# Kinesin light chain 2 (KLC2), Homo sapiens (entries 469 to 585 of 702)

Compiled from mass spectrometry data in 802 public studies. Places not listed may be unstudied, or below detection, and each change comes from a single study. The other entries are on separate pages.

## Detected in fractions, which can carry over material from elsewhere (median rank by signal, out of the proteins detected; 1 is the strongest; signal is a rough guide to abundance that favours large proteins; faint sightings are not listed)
iPSC-derived motor neurons, synaptosomes	rank 730 of 3300 (1 study)
iPSC-derived cortical neurons, insoluble fraction	rank 800 of 3200 (1 study)
brain, sarkosyl-insoluble fraction	rank 700 of 2500 (1 study)
MDA-MB-231 cells, cytosol	rank 940 of 4200 (1 study)
fetal cortex cerebroids, soluble ECM fraction	rank 790 of 2800 (1 study)
LAPC-4 cells, extracellular vesicles	rank 1300 of 5600 (1 study)
HEK293 cells, soluble fraction	rank 1200 of 4300 (1 study)
IMR-90 cells, insoluble fraction	rank 1700 of 7300 (1 study)
fibroblasts, organelles (Homo sapiens with Murine respirovirus)	rank 1800 of 6700 (1 study)
fibroblasts, organelles	rank 1800 of 6700 (1 study)

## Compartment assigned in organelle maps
cytosol	SGBS adipocytes, SGBS preadipocytes, iNeurons
nucleus (UniProt gives cytoplasm and cytoskeleton)	CFBE41o- cells

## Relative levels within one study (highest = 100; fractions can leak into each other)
RKO cells 100, HT-29 cells 50, induced pluripotent stem cells 38
SK-MEL-1 cells 100, SH-4 cells 79, A375 cells 68, RPMI-7951 cells 55, down to SK-MEL-3 cells 41
MOLT-3 cells 100, COG-LL-332h cells 85, CCRF-HSB-2 cells 82, DND-41 cells 73, down to COG-LL-394h cells 32
TT cells 100, COR-L24 cells 60, SU.86.86 cells 32, KYSE-270 cells 23
SK-N-AS cells 100, CAL-33 cells 100, HEK293T cells 91, Jurkat cells 45
adipocytes 100, stromal vascular fraction 39, white adipose tissue 30
SNU-387 cells 100, Huh7 cells 65, PH5CH hepatocytes 63, HLE cells 36, down to HuH-6 cells 17
LPS141 cells 100, NCI-H1975 cells 67, BLM cells 67, SK-MEL-147 cells 55, down to Jurkat cells 21
PANC-1 cells 100, HPAC cells 57, AsPC-1 cells 50, MIA PaCa-2 cells 48, down to Panc 10.05 cells 24
SNU-387 cells 100, Huh7 cells 65, PH5CH cells 64, PH5CM-LTb1 cells 63, down to Huh-6 cells 17
NCI-H1437 cells culture medium 100, NCI-H23 cells culture medium 69, NCI-H1975 cells culture medium 40
ES-2 cells 100, SK-OV-3 cells 73, CaOV3 cells 68, OVSAHO cells 54, down to NIH:OVCAR-3 cells 24
fractions of HEK293T cells: whole 100, microsomes 63, REEP5-positive ER membrane vesicles 47
fractions of MDA-MB-231 cells: small extracellular vesicles 100, blebbisomes 90, motile vesicles 72, large extracellular vesicles 41

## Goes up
22Rv1 prostate cancer cells vs benign RWPE-1 cells, both in MEM [human 22Rv1 prostate cancer cells vs human RWPE-1 benign prostate epithelial cells]: 3.8-fold (n=3)
dBET6-resistant vs parental [human A1847 ovarian cancer cells]: 1.6-fold (n=4)
adrenocortical tumour vs normal adrenal tissue [adrenal gland tissue from children]: 1.5-fold (n=32)
EBV infection (2 days) vs uninfected [primary B cells isolated from human peripheral blood and cultured]: 2.1-fold (n=3)
EBV infection (4 days) vs uninfected [primary B cells isolated from human peripheral blood and cultured]: 1.8-fold (n=3)
EBV infection (7 days) vs uninfected [primary B cells isolated from human peripheral blood and cultured]: 1.5-fold (n=3)
EBV infection (14 days) vs uninfected [primary B cells isolated from human peripheral blood and cultured]: 1.4-fold (n=3)
EBV infection (28 days) vs uninfected [primary B cells isolated from human peripheral blood and cultured]: 1.6-fold (n=3)
triple-negative breast tumor vs matched adjacent non-tumor tissue [surgically resected breast tissue from patients with triple-negative breast cancer]: 1.7-fold (n=9)
BT-549 triple-negative breast cancer cells vs non-tumorigenic MCF-10A cells [human BT-549 breast cancer cells vs human MCF-10A breast epithelial cells]: 1.8-fold (n=9)
SARS-CoV-2 infection (24 h) vs mock [human Calu-3 cells]: 1.4-fold (n=3)
day 43 vs day 0 of differentiation [human cerebral organoids derived from stem cells]: 1.5-fold (n=4)
day 70 vs day 0 of differentiation [human cerebral organoids derived from stem cells]: 1.8-fold (n=4)
day 120 vs day 0 of differentiation [human cerebral organoids derived from stem cells]: 1.7-fold (n=4)
cortical organoids (IDMA medium) vs undifferentiated iPSCs [10-week cortical organoids differentiated from human induced pluripotent stem cells vs human induced pluripotent stem cells (UCLiOO017-A-1 line)]: 2.5-fold (n=3)
cortical organoids (BrainPhys medium) vs undifferentiated iPSCs [10-week cortical organoids differentiated from human induced pluripotent stem cells vs human induced pluripotent stem cells (UCLiOO017-A-1 line)]: 2.7-fold (n=3)
14 days of differentiation (PBS) vs undifferentiated [human neural stem cells differentiated in culture for 14 days vs human neural stem cells in culture]: 1.8-fold (n=3)
gefitinib-resistant HCC827/GR vs parental HCC827 [human HCC827 lung adenocarcinoma cells]: 1.9-fold (n=3)
CSC-enriched spheroids in serum-free 3D culture vs adherent parental cells in serum-containing medium [human HCT116 colorectal cancer cells]: 2.5-fold (n=3)
25 µM mitragynine (24 h) vs DMSO vehicle [human HT-29 colorectal adenocarcinoma cells]: 2.7-fold (n=5)
50 µM mitragynine (24 h) vs DMSO vehicle [human HT-29 colorectal adenocarcinoma cells]: 2.9-fold (n=5)
Ngn2-induced neurons (18 days) vs hiPSCs [human hiPSC-derived Ngn2-induced neurons vs human hiPSCs]: 3.6-fold (n=2)
day 6 vs day 0 of neuronal differentiation [H9 human embryonic stem cells differentiating into induced neurons by NGN2 induction]: 1.5-fold (n=2)
day 8 vs day 0 of neuronal differentiation [H9 human embryonic stem cells differentiating into induced neurons by NGN2 induction]: 2.1-fold (n=2)
day 10 vs day 0 of neuronal differentiation [H9 human embryonic stem cells differentiating into induced neurons by NGN2 induction]: 2.6-fold (n=2)
day 12 vs day 0 of neuronal differentiation [H9 human embryonic stem cells differentiating into induced neurons by NGN2 induction]: 2.8-fold (n=2)
9 days of differentiation vs undifferentiated iPSCs [human iPSC-derived NGN2-induced glial-free excitatory neurons (igNeurons) differentiated from iPSCs]: 3.7-fold (n=3)
day 40 neurons vs undifferentiated iPSCs [human iPSC-derived NGN2-induced glial-free excitatory neurons (igNeurons) differentiated from iPSCs]: 3.3-fold (n=3)
day 7 of neuronal induction vs undifferentiated iPSCs [human iPSC-derived cells carrying doxycycline-inducible NGN2, cultured feeder-free]: 8-fold (n=3)
day 14 of neuronal induction vs undifferentiated iPSCs [human iPSC-derived cells carrying doxycycline-inducible NGN2, cultured feeder-free]: 6.4-fold (n=3)
day 3 of neuronal differentiation vs undifferentiated iPSCs [human KOLF2.1J iPSCs differentiated into neurons in culture]: 1.7-fold (n=5)
day 7 of neuronal differentiation vs undifferentiated iPSCs [human KOLF2.1J iPSCs differentiated into neurons in culture]: 4.7-fold (n=5)
day 10 of neuronal differentiation vs undifferentiated iPSCs [human KOLF2.1J iPSCs differentiated into neurons in culture]: 6.5-fold (n=5)
day 14 of neuronal differentiation vs undifferentiated iPSCs [human KOLF2.1J iPSCs differentiated into neurons in culture]: 5.9-fold (n=5); this study has 2 more such comparisons
day 1 vs day 0 of doxycycline-induced NGN3 differentiation [human NGN3-inducible iPSC-derived neurons (NGN3m line) differentiated in culture]: 2.1-fold (n=3)
day 3 vs day 0 of doxycycline-induced NGN3 differentiation [human NGN3-inducible iPSC-derived neurons (NGN3m line) differentiated in culture]: 3.4-fold (n=3)
day 5 vs day 0 of doxycycline-induced NGN3 differentiation [human NGN3-inducible iPSC-derived neurons (NGN3m line) differentiated in culture]: 4.5-fold (n=3)
chronic BRAF-inhibitor resistant vs parental, both DMSO-treated [human K029A melanoma cells]: 1.6-fold (n=3)
differentiation day 3 (72 h) vs proliferating myoblasts (day -1) [immortalized human KM155C25 skeletal muscle satellite cells]: 1.5-fold (n=3)
differentiation day 4 (96 h) vs proliferating myoblasts (day -1) [immortalized human KM155C25 skeletal muscle satellite cells]: 1.7-fold (n=3)
10 nM R1881 vs ethanol vehicle [human LNCaP cells grown in charcoal-stripped serum medium]: 1.7-fold (n=3)
day 15 of differentiation vs day 0, wild type [human LUHMES cells differentiated towards neurons in culture]: 3.5-fold (n=3)
MDA-MB-231 triple-negative breast cancer cells vs non-tumorigenic MCF-10A cells [human MDA-MB-231 breast cancer cells vs human MCF-10A breast epithelial cells]: 4.6-fold (n=9)
M1 polarization (LPS + IFN-gamma) vs M2 polarization (IL-4 + IL-13) [in vitro polarized macrophages derived from blood monocytes of healthy donors]: quantified only in M1 macrophages (n=3)
differentiation time point 10 vs time point 1 [human iPSC-derived patterned motor neurons]: 3.7-fold (n=2)
IGF1 supplementation vs none, day 3 of differentiation [primary human myotubes differentiated in culture from skeletal muscle myoblasts in serum-free medium]: 1.5-fold (n=4)
day 10 vs day 1 of differentiation, without IGF1 [primary human myotubes differentiated in culture from skeletal muscle myoblasts in serum-free medium]: 1.6-fold (n=4)
PC3 prostate cancer cells vs benign RWPE-1 cells, both in MEM [human PC3 prostate cancer cells vs human RWPE-1 benign prostate epithelial cells]: 1.7-fold (n=3)
FLCN knockout vs FLCN wild-type [human RPTEC/TERT1 renal proximal tubular epithelial cells]: 1.6-fold (n=3)
10 µM TBBPS vs DMSO (4 days) [in vitro differentiated human SGBS adipocytes]: 1.5-fold (n=4)
differentiated vs undifferentiated, wild type [human SH-SY5Y neuroblastoma cells]: 1.6-fold (n=3)
PRDX6 knockout vs wild type [human SNU475 hepatocarcinoma cells]: 1.9-fold (n=4)
Semliki Forest virus infection vs mock [human THP-1 cells]: 1.6-fold (n=4)
1 nM R1881 for 28 h vs DMSO [human VCaP prostate cancer cells after 2 days in hormone-deprived medium]: 1.6-fold (n=3)

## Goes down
6 Gy irradiation (48 h) vs untreated, in PBRM1 knockout cells [human 1BR3-hTERT immortalized fibroblasts]: 1.4-fold (n=2)
PRDX6 knockdown vs control siRNA, both with 4 Gy ionizing radiation [human A549 lung carcinoma cells]: 1.6-fold (n=3)
STBD1 siRNA knockdown vs control siRNA [human clear cell renal cell carcinoma (ccRCC) cell line cells]: 1.8-fold (n=3)
STM METTL3 inhibitor vs DMSO [secreted proteins in conditioned medium of cultured human cells]: 1.4-fold (n=4)
30 days of differentiation vs undifferentiated stem cells [human neocortex-derived neuroepithelial stem cell cultures]: 1.9-fold (n=3)
60 days of differentiation vs undifferentiated stem cells [human neocortex-derived neuroepithelial stem cell cultures]: 7.6-fold (n=3)
90 days of differentiation vs undifferentiated stem cells [human neocortex-derived neuroepithelial stem cell cultures]: 2.2-fold (n=3)
120 days of differentiation vs undifferentiated stem cells [human neocortex-derived neuroepithelial stem cell cultures]: 1.9-fold (n=2)
doxycycline-induced EWSR1-ERG knockdown vs untreated [human EW-3 Ewing sarcoma cells with doxycycline-inducible EWSR1-ERG shRNA]: 1.6-fold (n=3)
invasive carcinoma vs FOXJ1-negative epithelium [laser-microdissected epithelial cells from human fallopian tube lesions and high-grade serous carcinoma]: 1.7-fold (n=6)
E326K GCase overexpression vs empty vector [human Flp-In T-REx HEK293 cells inducibly expressing V5-FLAG-tagged GCase or empty vector]: 1.4-fold (n=2)
cysteine-free medium vs complete medium (24 h) [human HEK293T cells]: 1.7-fold (n=4)
narciclasine (24 h) vs DMSO [human HMC3 microglial cells]: 1.7-fold (n=3)
ionizing radiation-induced senescence vs proliferating cells [human hTERT RPE-1 retinal pigment epithelial cells]: 1.9-fold (n=4)
iPSC 201B7 vs parental dermal fibroblasts [human induced pluripotent stem cells 201B7 vs human dermal fibroblasts HDF1388 in culture]: 4.4-fold (n=3)
day 7 of differentiation vs day 0 iPSCs [human Ff-I01 iPSCs differentiated into hepatocyte-like cells in 2D culture]: 2-fold (n=3)
day 9 of differentiation vs day 0 iPSCs [human Ff-I01 iPSCs differentiated into hepatocyte-like cells in 2D culture]: 1.6-fold (n=3)
day 11 of differentiation vs day 0 iPSCs [human Ff-I01 iPSCs differentiated into hepatocyte-like cells in 2D culture]: 2.1-fold (n=3)
day 13 of differentiation vs day 0 iPSCs [human Ff-I01 iPSCs differentiated into hepatocyte-like cells in 2D culture]: 3.3-fold (n=3); this study has 2 more such comparisons
apical-out suspension culture vs Matrigel culture, both in differentiation medium for 6 days [human jejunal enteroids derived from adult stem cells]: 1.9-fold (n=4)
palbociclib (7 days) vs DMSO, in serum-containing medium [human MDA-MB-231 breast cancer cells]: 1.4-fold (n=2)
500 nM HSND80 (24 h) vs DMSO [human MDA-MB-231 breast cancer cells]: 2.3-fold (n=4)
5 uM brequinar (24 h) vs DMSO [human PaTu-8902 pancreatic cancer cells]: 1.4-fold (n=3)
500 nM brequinar (7 days) vs DMSO [human PaTu-8902 pancreatic cancer cells]: 1.7-fold (n=3)
5 uM brequinar (7 days) vs DMSO [human PaTu-8902 pancreatic cancer cells]: 1.5-fold (n=3)
SW620 vs SW480 cells [human SW620 colorectal adenocarcinoma cells vs human SW480 colorectal adenocarcinoma cells]: 1.3-fold (n=3)
H2O2 (60 min) vs untreated [chromatin fraction of human U2OS cells]: 1.6-fold (n=4)
TA shRNA knockdown vs wild type (10 days) [human WaGa Merkel cell carcinoma cells]: 1.5-fold (n=3)
etoposide-resistant WERI-ETOR vs parental WERI-RB1 [human WERI-RB1 retinoblastoma cells]: 1.7-fold (n=5)

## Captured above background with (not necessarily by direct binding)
StcE E447D pull-down vs unenriched lysate [StcE E447D mucin pull-downs from human Capan-2 pancreatic cancer cell lysate vs human Capan-2 pancreatic cancer cell lysate]: 13-fold (n=3)
IL-23alpha co-IP vs empty vector, both UV-irradiated [co-immunoprecipitates from transfected human cells]: 4.2-fold (n=3)
RAF1 catalytic domain-TurboID vs GFP-TurboID, both serum starved for 20 h [streptavidin pull-downs of biotinylated proteins from human cells with doxycycline-inducible TurboID fusions]: 2.2-fold (n=3)
APEX2-ILK induced vs not induced [streptavidin pull-downs of BN2-labeled proteins from human cells with doxycycline-inducible APEX2-ILK]: 2.1-fold (n=3)
anti-Protrudin immunoprecipitation vs no-antibody control [immunoprecipitates from DSP-crosslinked human HCT116 cells]: 2.3-fold (n=3)
APEX2-ULK1 vs APEX2 alone, both with non-targeting siRNA [APEX2 proximity-labelling streptavidin pull-downs from human HEK293 Flp-In T-REx cells]: 3.5-fold (n=3)
TRMT112-BirA* pull-down vs BirA* alone [BioID streptavidin pull-downs from human HEK293T cells]: 2.9-fold (n=5)
TRMT112-BirA* pull-down vs eGFP-BirA* [BioID streptavidin pull-downs from human HEK293T cells]: 2.9-fold (n=5)